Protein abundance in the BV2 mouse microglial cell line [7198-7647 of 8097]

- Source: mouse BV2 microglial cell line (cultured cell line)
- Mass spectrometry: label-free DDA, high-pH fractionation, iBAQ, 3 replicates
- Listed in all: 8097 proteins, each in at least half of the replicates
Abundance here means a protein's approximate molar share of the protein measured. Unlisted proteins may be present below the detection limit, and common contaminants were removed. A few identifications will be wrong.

Symbol,Description,Abundance (ppm)
Irak3,Interleukin-1 receptor-associated kinase 3,0.61
Dctpp1,dCTP pyrophosphatase 1,0.61
Cenpp,Centromere protein P,0.61
Firrm,FIGNL1-interacting regulator of recombination and mitosis,0.61
Tmem260,Protein O-mannosyl-transferase TMEM260,0.61
Zcchc7,Zinc finger CCHC domain-containing protein 7,0.61
Rmi1,RecQ-mediated genome instability protein 1,0.61
Sac3d1,SAC3 domain-containing protein 1,0.61
Ulk1,Serine/threonine-protein kinase ULK1,0.61
Samtor,S-adenosylmethionine sensor upstream of mTORC1,0.6
Rsrp1,Arginine/serine-rich protein 1,0.6
B3galt4,"Beta-1,3-galactosyltransferase 4",0.6
Phlpp2,PH domain leucine-rich repeat-containing protein phosphatase 2,0.6
Pigw,Glucosaminyl-phosphatidylinositol-acyltransferase PIGW,0.6
Mthfd2l,"Bifunctional methylenetetrahydrofolate dehydrogenase/cyclohydrolase 2, mitochondrial",0.6
Rab39a,Ras-related protein Rab-39A,0.6
Fignl1,Fidgetin-like protein 1,0.6
Mex3c,RNA-binding E3 ubiquitin-protein ligase MEX3C,0.6
Akr1c13,Aldo-keto reductase family 1 member C13,0.6
Hlcs,Biotin--protein ligase,0.6
Mef2c,Myocyte-specific enhancer factor 2C,0.59
Sapcd2,Suppressor APC domain-containing protein 2,0.59
Cdk16,Cyclin-dependent kinase 16,0.59
Zfp36l1,mRNA decay activator protein ZFP36L1,0.59
Ankrd27,Ankyrin repeat domain-containing protein 27,0.59
Slc25a28,Mitoferrin-2,0.59
Atrip,ATR-interacting protein,0.58
Prdm2,PR domain zinc finger protein 2,0.58
Ect2,Protein ECT2,0.58
Znf319,Zinc finger protein 319,0.58
Abl1,Tyrosine-protein kinase ABL1,0.58
Alkbh4,Alpha-ketoglutarate-dependent dioxygenase alkB homolog 4,0.58
Cdca2,Cell division cycle-associated protein 2,0.58
St3gal4,"CMP-N-acetylneuraminate-beta-galactosamide-alpha-2,3-sialyltransferase 4",0.58
Ttc17,Tetratricopeptide repeat protein 17,0.58
Tmem59,Transmembrane protein 59,0.58
Dusp7,Dual specificity protein phosphatase 7,0.58
Ccdc77,Coiled-coil domain-containing protein 77,0.58
Eef2k,Eukaryotic elongation factor 2 kinase,0.58
Pcgf1,Polycomb group RING finger protein 1,0.58
Cracr2a,EF-hand calcium-binding domain-containing protein 4B,0.58
Nus1,Dehydrodolichyl diphosphate synthase complex subunit Nus1,0.58
Rnf146,E3 ubiquitin-protein ligase RNF146,0.58
Tsr3,18S rRNA aminocarboxypropyltransferase,0.58
Snrnp48,U11/U12 small nuclear ribonucleoprotein 48 kDa protein,0.58
Nktr,NK-tumor recognition protein,0.58
Dcaf17,DDB1- and CUL4-associated factor 17,0.57
Dock3,Dedicator of cytokinesis protein 3,0.57
Alg12,"Dol-P-Man:Man(7)GlcNAc(2)-PP-Dol alpha-1,6-mannosyltransferase",0.57
Ccr1,C-C chemokine receptor type 1,0.57
Atf7ip,Activating transcription factor 7-interacting protein 1,0.57
Kxd1,KxDL motif-containing protein 1,0.57
Fbxw8,F-box/WD repeat-containing protein 8,0.57
Sirt6,NAD-dependent protein deacylase sirtuin-6,0.57
Slc24a5,Sodium/potassium/calcium exchanger 5,0.57
Slc26a2,Sulfate transporter,0.57
Cep350,Centrosome-associated protein 350,0.57
Taf1b,TATA box-binding protein-associated factor RNA polymerase I subunit B,0.56
Hhex,Hematopoietically-expressed homeobox protein Hhex,0.56
Fbxo33,F-box only protein 33,0.56
Bfar,Bifunctional apoptosis regulator,0.56
Qser1,Glutamine and serine-rich protein 1,0.56
Col6a1,Collagen alpha-1(VI) chain,0.56
Gbp5,Guanylate-binding protein 5,0.56
Tfpt,TCF3 fusion partner homolog,0.56
Gstk1,Glutathione S-transferase kappa 1,0.56
Serac1,Protein SERAC1,0.56
Phf21a,PHD finger protein 21A,0.56
Dclre1c,Protein artemis,0.56
Nacc2,Nucleus accumbens-associated protein 2,0.56
Brf1,Transcription factor IIIB 90 kDa subunit,0.55
Arhgap44,Rho GTPase-activating protein 44,0.55
Pfn2,Profilin-2,0.55
Znf451,E3 SUMO-protein ligase ZNF451,0.55
Atr,Serine/threonine-protein kinase ATR,0.55
Ccnyl1,Cyclin-Y-like protein 1,0.55
Crocc,Rootletin,0.55
Hsd11b1,11-beta-hydroxysteroid dehydrogenase 1,0.55
Taok2,Serine/threonine-protein kinase TAO2,0.55
Tatdn3,Putative deoxyribonuclease TATDN3,0.55
Mrs2,"Magnesium transporter MRS2 homolog, mitochondrial",0.55
Znf276,Zinc finger protein 276,0.55
Filip1l,Filamin A-interacting protein 1-like,0.55
Rapgef5,Rap guanine nucleotide exchange factor 5,0.55
Atad5,ATPase family AAA domain-containing protein 5,0.55
Col18a1,Collagen alpha-1(XVIII) chain,0.55
Sgo2a,Shugoshin 2A,0.55
Oplah,5-oxoprolinase,0.55
Gpd1,"Glycerol-3-phosphate dehydrogenase [NAD(+)], cytoplasmic",0.55
Edrf1,Erythroid differentiation-related factor 1,0.55
Txnl4b,Thioredoxin-like protein 4B,0.54
Plxnd1,Plexin-D1,0.54
Omd,Osteomodulin,0.54
Ppm1j,Protein phosphatase 1J,0.54
Fbxo25,F-box only protein 25,0.54
Amot,Angiomotin,0.54
Tigd2,Tigger transposable element-derived protein 2,0.54
Lrp5,Low-density lipoprotein receptor-related protein 5,0.54
Grid2,"Glutamate receptor ionotropic, delta-2",0.54
Wee1,Wee1-like protein kinase,0.54
Taf3,Transcription initiation factor TFIID subunit 3,0.54
Nufip1,FMR1-interacting protein NUFIP1,0.53
Ofd1,Centriole and centriolar satellite protein OFD1,0.53
Scap,Sterol regulatory element-binding protein cleavage-activating protein,0.53
Pde7a,"High affinity 3',5'-cyclic-AMP phosphodiesterase 7A",0.53
Hcar2,Hydroxycarboxylic acid receptor 2,0.53
Sipa1l2,Signal-induced proliferation-associated 1-like protein 2,0.52
Ankrd10,Ankyrin repeat domain-containing protein 10,0.52
Herpud1,Homocysteine-responsive endoplasmic reticulum-resident ubiquitin-like domain member 1 protein,0.52
Zfp64,Zinc finger protein 64,0.52
Trim35,E3 ubiquitin-protein ligase TRIM35,0.52
Pkp1,Plakophilin-1,0.52
Kdm2b,Lysine-specific demethylase 2B,0.52
Fem1b,Protein fem-1 homolog B,0.52
Micall1,MICAL-like protein 1,0.52
Msantd2,Myb/SANT-like DNA-binding domain-containing protein 2,0.51
Atg14,Beclin 1-associated autophagy-related key regulator,0.51
Mnt,Max-binding protein MNT,0.51
Cic,Protein capicua homolog,0.51
Ino80b,INO80 complex subunit B,0.51
Capn3,Calpain-3,0.51
Pja1,E3 ubiquitin-protein ligase Praja-1,0.51
Klhdc2,Kelch domain-containing protein 2,0.51
Chfr,E3 ubiquitin-protein ligase CHFR,0.51
Rnf141,RING finger protein 141,0.51
Dnajb2,DnaJ homolog subfamily B member 2,0.5
Dcaf12,DDB1- and CUL4-associated factor 12,0.5
Clic6,Chloride intracellular channel protein 6,0.5
Resf1,Retroelement silencing factor 1,0.5
Kat5,Histone acetyltransferase KAT5,0.5
Sirt3,NAD-dependent protein deacetylase sirtuin-3,0.5
Thap4,Peroxynitrite isomerase THAP4,0.5
Usp1,Ubiquitin carboxyl-terminal hydrolase 1,0.5
Znf24,Zinc finger protein 24,0.5
Entpd7,Ectonucleoside triphosphate diphosphohydrolase 7,0.5
Dis3l,DIS3-like exonuclease 1,0.5
Top1mt,"DNA topoisomerase I, mitochondrial",0.5
Pex11g,Peroxisomal membrane protein 11C,0.5
Tgif1,Homeobox protein TGIF1,0.5
Cep128,Centrosomal protein of 128 kDa,0.5
Mmadhc,Cobalamin trafficking protein CblD,0.5
Cop1,E3 ubiquitin-protein ligase COP1,0.5
Cep70,Centrosomal protein of 70 kDa,0.5
Snx21,Sorting nexin-21,0.5
Snrk,SNF-related serine/threonine-protein kinase,0.5
Cd300ld,CMRF35-like molecule 5,0.49
Zmym1,"Zinc finger, MYM domain containing 1",0.49
Chpt1,Cholinephosphotransferase 1,0.49
Taf1c,TATA box-binding protein-associated factor RNA polymerase I subunit C,0.49
Hspa12b,Heat shock 70 kDa protein 12B,0.49
Cemip2,Cell surface hyaluronidase,0.49
Zfand3,AN1-type zinc finger protein 3,0.49
Fbxl12,F-box/LRR-repeat protein 12,0.49
Cenpq,Centromere protein Q,0.49
Evi2a,Protein EVI2A,0.49
Zscan26,Zinc finger and SCAN domain-containing protein 26,0.49
Gprasp2,G-protein coupled receptor-associated sorting protein 2,0.49
Zfyve9,Zinc finger FYVE domain-containing protein,0.49
Stard9,StAR-related lipid transfer protein 9,0.49
Abcc5,ATP-binding cassette sub-family C member 5,0.48
Tbc1d31,TBC1 domain family member 31,0.48
Jmjd8,JmjC domain-containing protein 8,0.48
Slc25a23,Mitochondrial adenyl nucleotide antiporter SLC25A23,0.48
Zzz3,ZZ-type zinc finger-containing protein 3,0.48
Fbrs,Probable fibrosin-1,0.48
Tmc6,Transmembrane channel-like protein 6,0.48
Sgsm3,Small G protein signaling modulator 3,0.48
Mettl22,Methyltransferase-like protein 22,0.48
Igfbp3,Insulin-like growth factor-binding protein 3,0.48
Cenpc,Centromere protein C,0.48
Plekhg3,Pleckstrin homology domain-containing family G member 3,0.48
Ift80,Intraflagellar transport protein 80 homolog,0.47
Bcdin3d,RNA 5'-monophosphate methyltransferase,0.47
Fry,Protein furry homolog,0.47
Bcr,Breakpoint cluster region protein,0.47
Klhl11,Kelch-like protein 11,0.47
Nefm,Neurofilament medium polypeptide,0.47
Traf3ip1,TRAF3-interacting protein 1,0.46
Wdr35,WD repeat-containing protein 35,0.46
Tmem39b,Transmembrane protein 39B,0.46
Knl1,Outer kinetochore KNL1 complex subunit KNL1,0.46
Fzr1,Fizzy-related protein homolog,0.46
Nuggc,Nuclear GTPase SLIP-GC,0.46
Nav1,Neuron navigator 1,0.46
Nr2c1,Nuclear receptor subfamily 2 group C member 1,0.46
Ccnd3,G1/S-specific cyclin-D3,0.46
Bap1,Ubiquitin carboxyl-terminal hydrolase BAP1,0.46
Cxcr4,C-X-C chemokine receptor type 4,0.46
Gas2l1,GAS2-like protein 1,0.46
Adgrl2,Adhesion G protein-coupled receptor L2,0.46
Dpy19l4,Probable C-mannosyltransferase DPY19L4,0.45
Casp8ap2,CASP8-associated protein 2,0.45
Znf668,Zinc finger protein 668,0.45
Ift74,Intraflagellar transport protein 74 homolog,0.45
Ccdc71,Coiled-coil domain-containing protein 71,0.45
Ppfibp2,Liprin-beta-2,0.45
Cnot6,CCR4-NOT transcription complex subunit 6,0.45
Map3k11,Mitogen-activated protein kinase kinase kinase 11,0.45
Cyp46a1,Cholesterol 24-hydroxylase,0.45
Il16,Pro-interleukin-16,0.45
Tspan3,Tetraspanin-3,0.45
Fam193a,Protein FAM193A,0.45
Kdm4c,Lysine-specific demethylase 4C,0.45
Pgam2,Phosphoglycerate mutase 2,0.45
Ino80e,INO80 complex subunit E,0.45
Spag5,Sperm-associated antigen 5,0.45
Baz2b,Bromodomain adjacent to zinc finger domain protein 2B,0.45
Kmt5a,N-lysine methyltransferase KMT5A,0.44
Med29,Mediator of RNA polymerase II transcription subunit 29,0.44
Myl6b,Myosin light chain 6B,0.44
Wwc2,Protein WWC2,0.44
N4bp2,NEDD4-binding protein 2-like 2,0.44
Fhip2b,FHF complex subunit HOOK-interacting protein 2B,0.44
Atrn,Attractin,0.44
Sirt4,"NAD-dependent protein lipoamidase sirtuin-4, mitochondrial",0.44
Prpf40b,Pre-mRNA-processing factor 40 homolog B,0.44
Btbd2,BTB domain containing 2,0.44
Slc35g1,Solute carrier family 35 member G1,0.44
Adcy9,Adenylate cyclase type 9,0.44
Cdk5rap2,CDK5 regulatory subunit-associated protein 2,0.44
Nin,Ninein,0.44
Ablim1,Actin-binding LIM protein 1,0.43
Trerf1,Transcriptional-regulating factor 1,0.43
Diaph3,Protein diaphanous homolog 3,0.43
Efemp1,EGF-containing fibulin-like extracellular matrix protein 1,0.43
Trim11,E3 ubiquitin-protein ligase TRIM11,0.43
Zbtb33,Transcriptional regulator Kaiso,0.43
Mier2,Mesoderm induction early response protein 2,0.43
Mcph1,Microcephalin,0.43
Birc2,Baculoviral IAP repeat-containing protein 2,0.43
Zmat5,Zinc finger matrin-type protein 5,0.43
Rasd2,GTP-binding protein Rhes,0.43
Krit1,Krev interaction trapped protein 1,0.43
Bst1,ADP-ribosyl cyclase/cyclic ADP-ribose hydrolase 2,0.43
Tgfbr1,TGF-beta receptor type-1,0.42
Cep135,Centrosomal protein of 135 kDa,0.42
Neurl4,Neuralized-like protein 4,0.42
N4bp2l2,NEDD4-binding protein 2-like 2,0.42
Trim41,E3 ubiquitin-protein ligase TRIM41,0.42
Rai1,Retinoic acid-induced protein 1,0.42
Ankrd13c,Ankyrin repeat domain-containing protein 13C,0.42
Slc6a9,Sodium- and chloride-dependent glycine transporter 1,0.42
Ctnna2,Catenin alpha-2,0.42
Mcm10,Protein MCM10 homolog,0.42
Per1,Period circadian protein homolog 1,0.42
Tal1,T-cell acute lymphocytic leukemia protein 1 homolog,0.42
Ggnbp2,Gametogenetin-binding protein 2,0.42
Sfmbt2,Scm-like with four MBT domains protein 2,0.42
Gnb1l,Guanine nucleotide-binding protein subunit beta-like protein 1,0.42
Cyp4f3,Cytochrome P450 4F3,0.41
Gbp3,Guanylate-binding protein 3,0.41
Piga,Phosphatidylinositol N-acetylglucosaminyltransferase subunit A,0.41
Klhl6,Kelch-like protein 6,0.41
Ccnt2,Cyclin-T2,0.41
Sbno2,Protein strawberry notch homolog 2,0.41
Cibar1,CBY1-interacting BAR domain-containing protein 1,0.41
Crip2,Cysteine-rich protein 2,0.41
Caskin2,Caskin-2,0.41
Rnf135,E3 ubiquitin-protein ligase RNF135,0.41
Cpeb3,Cytoplasmic polyadenylation element-binding protein 3,0.41
Cenpu,Centromere protein U,0.4
Wdr19,WD repeat-containing protein 19,0.4
Tm7sf2,Delta(14)-sterol reductase TM7SF2,0.4
Csf2ra,Granulocyte-macrophage colony-stimulating factor receptor subunit alpha,0.4
Ift122,Intraflagellar transport protein 122 homolog,0.4
Atg16l2,Protein Atg16l2,0.4
Map3k5,Mitogen-activated protein kinase kinase kinase 5,0.4
Prr12,Proline-rich protein 12,0.4
Kctd13,BTB/POZ domain-containing adapter for CUL3-mediated RhoA degradation protein 1,0.4
Spidr,DNA repair-scaffolding protein,0.4
Ttc3,E3 ubiquitin-protein ligase TTC3,0.4
Kif7,Kinesin-like protein KIF7,0.4
Sptan1,"Spectrin alpha chain, non-erythrocytic 1",0.4
Kmt2a,Histone-lysine N-methyltransferase 2A,0.4
Ptpn4,Tyrosine-protein phosphatase non-receptor type 4,0.4
Chd7,Chromodomain-helicase-DNA-binding protein 7,0.4
Ptgs2,Prostaglandin G/H synthase 2,0.4
Tars3,"Threonine--tRNA ligase 2, cytoplasmic",0.39
Il2rg,Cytokine receptor common subunit gamma,0.39
Cxcr1,C-X-C chemokine receptor type 1,0.39
Zc3h3,Zinc finger CCCH domain-containing protein 3,0.39
Csf2rb,Cytokine receptor common subunit beta,0.39
Fancd2,Fanconi anemia group D2 protein homolog,0.39
Csnk1g3,Casein kinase I isoform gamma-3,0.39
Kcnk13,Potassium channel subfamily K member 13,0.39
Aoc3,Amine oxidase [copper-containing] 3,0.39
Patz1,POZ (BTB) and AT hook-containing zinc finger 1,0.39
Tube1,Tubulin epsilon chain,0.39
Ext1,Exostosin-1,0.39
Psd3,PH and SEC7 domain-containing protein 3,0.39
Col6a3,"Collagen, type VI, alpha 3",0.39
Adnp2,Activity-dependent neuroprotector homeobox protein 2,0.39
Spen,Msx2-interacting protein,0.39
Slco1c1,Solute carrier organic anion transporter family member 1C1,0.38
Fcn1,Ficolin-1,0.38
Bmpr2,Bone morphogenetic protein receptor type-2,0.38
Tyk2,Non-receptor tyrosine-protein kinase TYK2,0.38
Znf32,Zinc finger protein 32,0.38
Jag2,Protein jagged-2,0.38
Bbs5,BBSome complex member BBS5,0.38
Tspan13,Tetraspanin-13,0.38
Ice2,Little elongation complex subunit 2,0.38
Sptbn1,"Spectrin beta chain, non-erythrocytic 1",0.38
Pcnx3,Pecanex-like protein 3,0.38
Srcin1,SRC kinase signaling inhibitor 1,0.38
Pakap,PALM2-AKAP2 fusion protein,0.38
Mettl23,Histone-arginine methyltransferase METTL23,0.38
Ndst2,Bifunctional heparan sulfate N-deacetylase/N-sulfotransferase 2,0.38
Senp6,Sentrin-specific protease 6,0.38
Frmd4b,FERM domain-containing protein 4B,0.38
Rin2,Ras and Rab interactor 2,0.38
Fancl,E3 ubiquitin-protein ligase FANCL,0.37
Snapc4,snRNA-activating protein complex subunit 4,0.37
Mtf1,Metal regulatory transcription factor 1,0.37
Dhx32,Putative pre-mRNA-splicing factor ATP-dependent RNA helicase DHX32,0.37
F10,Coagulation factor X,0.37
Gatad1,GATA zinc finger domain-containing protein 1,0.37
Fem1c,Protein fem-1 homolog C,0.37
Usp33,Ubiquitin carboxyl-terminal hydrolase 33,0.37
Col1a2,Collagen alpha-2(I) chain,0.37
Pyroxd1,Pyridine nucleotide-disulfide oxidoreductase domain-containing protein 1,0.37
Slc9a9,Sodium/hydrogen exchanger 9,0.37
Kif3c,Kinesin-like protein KIF3C,0.37
Trim2,Tripartite motif-containing protein 2,0.37
Zmynd11,Zinc finger MYND domain-containing protein 11,0.37
Cep170b,Centrosomal protein of 170 kDa protein B,0.37
Ino80d,INO80 complex subunit D,0.36
Mbip,MAP3K12-binding inhibitory protein 1,0.36
Chpf2,Hexosyltransferase,0.36
Rspry1,RING finger and SPRY domain-containing protein 1,0.36
Ccdc141,Coiled-coil domain-containing protein 141,0.36
Ulk2,Serine/threonine-protein kinase ULK2,0.36
Zup1,Zinc finger-containing ubiquitin peptidase 1,0.36
Atl1,Atlastin-1,0.36
Cand2,Cullin-associated NEDD8-dissociated protein 2,0.36
Znf768,Zinc finger protein 768,0.36
Trmt2b,tRNA (uracil-5-)-methyltransferase homolog B,0.36
Adck5,Uncharacterized aarF domain-containing protein kinase 5,0.36
Aebp2,Zinc finger protein AEBP2,0.36
Dennd5a,DENN domain-containing protein 5A,0.36
Ppip5k1,Inositol hexakisphosphate and diphosphoinositol-pentakisphosphate kinase 1,0.36
Sik2,Serine/threonine-protein kinase SIK2,0.36
Sema4b,Semaphorin-4B,0.36
Mms22l,Protein MMS22-like,0.35
Ogg1,N-glycosylase/DNA lyase,0.35
Pcgf5,Polycomb group RING finger protein 5,0.35
Abhd14a,Protein ABHD14A,0.35
Slc66a2,Solute carrier family 66 member 2,0.35
Mgll,Monoglyceride lipase,0.35
Bend3,BEN domain-containing protein 3,0.35
Mus81,Structure-specific endonuclease subunit MUS81,0.35
Znf431,Zinc finger protein 431,0.35
Igsf3,Immunoglobulin superfamily member 3,0.35
Cptp,Ceramide-1-phosphate transfer protein,0.35
Polm,DNA-directed DNA/RNA polymerase mu,0.35
Zbtb34,Zinc finger and BTB domain containing 34,0.35
Epha2,Ephrin type-A receptor 2,0.35
Ssh1,Protein phosphatase Slingshot homolog 1,0.34
Pnpla6,Patatin-like phospholipase domain-containing protein 6,0.34
Ipmk,Inositol polyphosphate multikinase,0.34
Ndel1,Nuclear distribution protein nudE-like 1,0.34
Tasl,TLR adapter interacting with SLC15A4 on the lysosome,0.34
Swsap1,ATPase SWSAP1,0.34
Rab6b,Ras-related protein Rab-6B,0.34
Slc19a1,Reduced folate transporter,0.34
Glce,D-glucuronyl C5-epimerase,0.34
Tmem62,Transmembrane protein 62,0.34
Kat14,Cysteine-rich protein 2-binding protein,0.34
Extl3,Exostosin-like 3,0.34
Ankib1,Ankyrin repeat and IBR domain-containing protein 1,0.34
Klhl2,Kelch-like protein 2,0.34
Mospd3,Motile sperm domain-containing protein 3,0.33
Ank1,Ankyrin-1,0.33
B3gnt3,"N-acetyllactosaminide beta-1,3-N-acetylglucosaminyltransferase 3",0.33
Zbed6,Zinc finger BED domain-containing protein 6,0.33
Enkd1,Enkurin domain-containing protein 1,0.33
Paqr7,Membrane progestin receptor alpha,0.33
Emsy,BRCA2-interacting transcriptional repressor EMSY,0.33
Ift70b/Ift70a1/Ift70a2,Intraflagellar transport protein 70B,0.33
Nbeal1,Neurobeachin like 1,0.33
Ccdc61,Centrosomal protein CCDC61,0.33
Eppk1,Epiplakin,0.33
Nipa2,Magnesium transporter NIPA2,0.33
Col2a1,Collagen alpha-1(II) chain,0.33
Prkd2,Serine/threonine-protein kinase D2,0.33
Thap12,52 kDa repressor of the inhibitor of the protein kinase,0.33
Q99KU6,Bombesin receptor-activated protein C6orf89 homolog,0.33
Clcn4,H(+)/Cl(-) exchange transporter 4,0.33
Plekhn1,Probable pleckstrin homology domain-containing family N member 1,0.33
Vsig10,V-set and immunoglobulin domain-containing protein 10,0.33
Q9CWB7,Glutaredoxin-like protein C5orf63 homolog,0.32
Rbl2,Retinoblastoma-like protein 2,0.32
Ankrd13d,Ankyrin repeat domain-containing protein 13D,0.32
Zkscan3,Zinc finger protein with KRAB and SCAN domains 3,0.32
Ift46,Intraflagellar transport protein 46 homolog,0.32
Fbxl17,F-box/LRR-repeat protein 17,0.32
Phldb3,"Pleckstrin homology like domain, family B, member 3",0.32
Trim63,E3 ubiquitin-protein ligase TRIM63,0.32
Ell2,RNA polymerase II elongation factor ELL2,0.32
Recql4,ATP-dependent DNA helicase Q4,0.32
Ctdspl,CTD small phosphatase-like protein,0.32
Cbx6,Chromobox protein homolog 6,0.32
Rnf169,E3 ubiquitin-protein ligase RNF169,0.32
Mark4,MAP/microtubule affinity-regulating kinase 4,0.32
Cdkn1c,Cyclin-dependent kinase inhibitor 1C,0.32
Wdr53,WD repeat-containing protein 53,0.32
Tmc8,Transmembrane channel-like protein 8,0.32
Spice1,Spindle and centriole-associated protein 1,0.31
Cyp4f14,Leukotriene-B4 omega-hydroxylase 3,0.31
Atat1,Alpha-tubulin N-acetyltransferase 1,0.31
N4bp2l1,NEDD4-binding protein 2-like 1,0.31
Comp,Cartilage oligomeric matrix protein,0.31
Urgcp,Up-regulator of cell proliferation,0.31
Kctd3,BTB/POZ domain-containing protein KCTD3,0.31
Cry1,Cryptochrome-1,0.31
Vcan,Versican core protein,0.31
Hgfac,Hepatocyte growth factor activator serine protease,0.31
Tmem183,Transmembrane protein 183,0.31
Ttc14,Tetratricopeptide repeat protein 14,0.31
Cenpf,Centromere protein F,0.31
Kat2a,Histone acetyltransferase KAT2A,0.31
Tgfb1i1,Transforming growth factor beta-1-induced transcript 1 protein,0.31
Itpkb,Kinase,0.31
Snx25,Sorting nexin-25,0.3
Trak2,"Trafficking protein, kinesin binding 2",0.3
Txlnb,Beta-taxilin,0.3
Znf280d,Zinc finger protein 280D,0.3
Zc3hav1l,Zinc finger CCCH-type antiviral protein 1-like,0.3
Carmil1,F-actin-uncapping protein LRRC16A,0.3
Btg1,Protein BTG1,0.3
Naip5,Baculoviral IAP repeat-containing protein 1e,0.3
Ctnnal1,Alpha-catulin,0.3
Znf728,Zinc finger protein 728,0.3
Poll,DNA polymerase lambda,0.3
Clec11a,C-type lectin domain family 11 member A,0.3
Pias3,E3 SUMO-protein ligase PIAS3,0.3
Fbxo11,F-box only protein 11,0.3
Polg,DNA polymerase subunit gamma-1,0.3
Cep78,Centrosomal protein of 78 kDa,0.3
Rhof,Rho-related GTP-binding protein RhoF,0.3
Mknk2,MAP kinase-interacting serine/threonine-protein kinase 2,0.3
Arhgap21,Rho GTPase-activating protein 21,0.3
Bltp2,Bridge-like lipid transfer protein family member 2,0.3
Yeats2,YEATS domain-containing protein 2,0.29
Casq2,Calsequestrin-2,0.29
Gmcl1,Germ cell-less protein-like 1,0.29
Trim24,Transcription intermediary factor 1-alpha,0.29
Nfkbie,NF-kappa-B inhibitor epsilon,0.29
Aff4,AF4/FMR2 family member 4,0.29
Zfp809,Zinc finger protein 809,0.29